Title: Elongation factor 1-beta (PF3D7_0913200), Plasmodium falciparum

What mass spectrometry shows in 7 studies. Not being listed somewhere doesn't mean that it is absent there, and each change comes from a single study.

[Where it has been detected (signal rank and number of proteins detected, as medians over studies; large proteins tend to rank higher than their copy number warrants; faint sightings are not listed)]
* asexual blood stage (Plasmodium falciparum with Homo sapiens) | rank 180 of 5900 (1 study)
* cultured cells | rank 180 of 3500 (3 studies, 150 to 200)
* gametocytes | rank 290 of 4300 (1 study)
* cultured cells (Plasmodium falciparum with Homo sapiens) | rank 260 of 2500 (1 study)
* stage V gametocytes | rank 310 of 2300 (1 study)

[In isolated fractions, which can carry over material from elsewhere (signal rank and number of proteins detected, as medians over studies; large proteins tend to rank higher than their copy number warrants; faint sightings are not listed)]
* gametocytes, 45-60% sucrose fraction | rank 180 of 1700 (1 study)
* gametocytes, 35-45% sucrose fraction | rank 290 of 1700 (1 study)
* gametocytes, 25-35% sucrose fraction | rank 480 of 1600 (1 study)